# Rattus norvegicus Flna, Filamin A

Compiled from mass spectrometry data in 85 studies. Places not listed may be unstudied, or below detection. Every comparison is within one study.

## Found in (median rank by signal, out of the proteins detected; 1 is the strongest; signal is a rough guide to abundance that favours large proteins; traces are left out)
* Sertoli cells [#2 of 4400 (1 study)]
* cardiac fibroblasts [#3 of 2800 (1 study)]
* colon [#3 of 1800 (1 study)]
* cardiomyocyte-neuron co-culture [#4 of 2500 (1 study)]
* thymus [#10 of 3800 (1 study)]
* astrocytes [#10 of 2200 (2 studies, 4 to 16)]
* heart primordium [#20 of 7200 (1 study)]
* bone marrow mesenchymal stromal cells [#28 of 7300 (1 study)]
* cardiomyocytes [#24 of 4000 (3 studies, 18 to 310)]
* neurointermediate lobe of pituitary [#33 of 7400 (2 studies, 32 to 34)]
* biotube graft [#20 of 1600 (1 study)]
* ovary [#27 of 2400 (1 study)]
* RCS cells [#39 of 3400 (1 study)]
* blood [#25 of 1400 (1 study)]
* lung [#69 of 7600 (2 studies, 60 to 78)]
* skin [#23 of 780 (1 study)]
* primitive heart tube [#86 of 7100 (1 study)]
* NR8383 cells [#79 of 6000 (1 study)]
* ependymal cells [#39 of 1100 (1 study)]
* R28 cells [#76 of 4200 (1 study)]
* liver microtissues [#42 of 880 (1 study)]
* left atrium [#160 of 5600 (1 study)]
* heart left ventricle [#130 of 3300 (3 studies, 80 to 690)]
* right atrium [#180 of 5700 (1 study)]
* oligodendrocyte precursor cells [#170 of 3400 (1 study)]
* right ventricle [#230 of 5300 (1 study)]
* glomerulus [#250 of 6200 (1 study)]
* skeletal muscle [#220 of 3400 (1 study)]
* periodontal ligament [#54 of 190 (1 study)]
* cortical neurons [#300 of 4700 (1 study)]
* left ventricle [#330 of 5400 (1 study)]
* submandibular gland [#360 of 4700 (1 study)]
* PC12 cells [#420 of 3700 (2 studies, 390 to 450)]
* kidney [#650 of 6200 (4 studies, 460 to 860)]
* bronchoalveolar lavage fluid [#280 of 1100 (1 study)]
* atrial cardiomyocytes [#580 of 4400 (1 study)]
* cultured neuronal cells [#740 of 6300 (1 study)]
* testis [#630 of 4400 (2 studies, 500 to 760)]
* kidney tubules [#760 of 5900 (1 study)]
* C6 cells [#280 of 770 (1 study)]
* cerebrospinal fluid [#340 of 990 (1 study)]
* heart [#500 of 2100 (9 studies, middle half 440 to 530)]
* hippocampus [#790 of 5000 (6 studies, 520 to 1800)]
* medial prefrontal cortex [#760 of 4500 (1 study)]
* trigeminal ganglion [#960 of 4800 (1 study)]
* liver [#840 of 3500 (7 studies, 82 to 1500)]
* spinal cord [#1200 of 6700 (2 studies, 930 to 1400)]
* plantaris muscle [#540 of 1100 (1 study)]
* medial amygdala [#1100 of 4500 (1 study)]
* frontal cortex [#1400 of 5800 (2 studies, 570 to 2300)]
* cerebellum molecular layer [#1600 of 5100 (1 study)]
* brain [#1500 of 3900 (3 studies, 940 to 2100)]
* neocortex [#1500 of 3300 (1 study)]
* nucleus accumbens [#2000 of 5900 (2 studies, 1400 to 2600)]
* cerebellar white matter [#2400 of 4900 (1 study)]
* INS-1 cells [#3300 of 5000 (1 study)]
* INS-1E cells [#4900 of 10000 (1 study)]

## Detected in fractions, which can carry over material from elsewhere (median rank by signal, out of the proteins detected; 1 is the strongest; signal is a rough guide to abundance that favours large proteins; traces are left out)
* L6 myoblasts, membranes [#12 of 6200 (1 study)]
* cardiomyocytes, membranes and myofilaments [#7 of 1500 (1 study)]
* right ventricle, mitochondria [#31 of 2500 (1 study)]
* spleen, extracellular matrix extract [#20 of 480 (1 study)]
* neonatal ventricular myocytes, culture medium [#52 of 620 (1 study)]
* juxtamedullary renal cortex, depleted of abundant proteins [#190 of 1500 (1 study)]
* outer renal cortex, depleted of abundant proteins [#240 of 1500 (1 study)]
* cultured neuronal cells, culture medium [#380 of 2900 (1 study)]
* frontal cortex, synaptosomes [#1300 of 6700 (1 study)]
* liver, microsomes [#1400 of 5400 (1 study)]
* INS-1E cells, nucleus [#2100 of 9300 (1 study)]

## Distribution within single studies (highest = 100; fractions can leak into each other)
* lung 100, skeletal muscle 34, kidney 20, testis 13
* fractions of INS-1E cells: nucleus 100, cytoplasm 28, whole 20, membranes 10

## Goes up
* 1.5 mg/m3 NM-403 MWCNT inhalation vs unexposed, 3 days after exposure, in bronchoalveolar lavage fluid of adult female Sprague Dawley rats: 7.3x (n=3)
* myocardial infarction vs sham operation, 15 days after operation, in heart tissue of rats: 6.6x (n=3)
* 15 days vs day of myocardial infarction, untreated, in heart tissue of rats: 6.1x (n=3)
* NHE6 knockout vs wild type, in hippocampus of 8.5-month-old male rats: 1.9x (n=7)
* Tbx18 transduction vs GFP transduction, in neonatal rat ventricular myocytes in culture: 2.8x (n=5)

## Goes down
* TNBS-induced ulcerative colitis vs untreated control, in colon tissue of rats: 1.5x (n=3)
* 3 days of differentiation vs undifferentiated myoblasts, in membrane-enriched fraction of rat L6 myoblast cell line differentiated into myotubes: 1.8x (n=3)
* 7-day myotubes vs undifferentiated myoblasts, in membrane-enriched fraction of rat L6 myoblast cell line differentiated into myotubes: 2.9x (n=3)

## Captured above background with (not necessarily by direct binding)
* AKAP2 immunoprecipitation vs control IgG, in anti-AKAP2 immunoprecipitations from primary rat cardiac fibroblasts: 2.6x (n=3)

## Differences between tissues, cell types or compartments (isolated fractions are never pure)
* C6 glioma cells vs astrocytes, in Rattus norvegicus: 28x lower (n=11)
* cardiac fibroblasts vs cardiomyocytes, in Rattus norvegicus: 2.2x higher (n=3)
* defect callus with scaffold vs contralateral bone, diabetic rats, 21 days, in femoral bone tissue of rats: 1.3x lower (n=4)
* membrane fraction vs total lysate, in Rattus norvegicus INS-1E cells: 2.4x lower (n=3)
* nucleus vs total lysate, in Rattus norvegicus INS-1E cells: 4.6x higher (n=3)
* kidney vs liver, in Rattus norvegicus: 1.8x higher (n=3)
* tubules vs glomeruli, after ex vivo perifusion, in Rattus norvegicus: 3.7x lower (n=3)
* lung vs kidney, in Rattus norvegicus: 4.8x higher (n=4)
* leg muscle vs kidney, in Rattus norvegicus: 1.9x higher (n=4)
* testis vs liver, in Rattus norvegicus: 1.6x higher (n=3)

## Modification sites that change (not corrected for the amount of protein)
* S2144 phosphorylation (C0JPT7): hyperosmotic stress vs untreated, in differentiated rat L6 myotubes: 1.9x higher (n=3)
* S2150 phosphorylation (C0JPT7): hyperosmotic stress vs untreated, in differentiated rat L6 myotubes: 2.9x higher (n=3)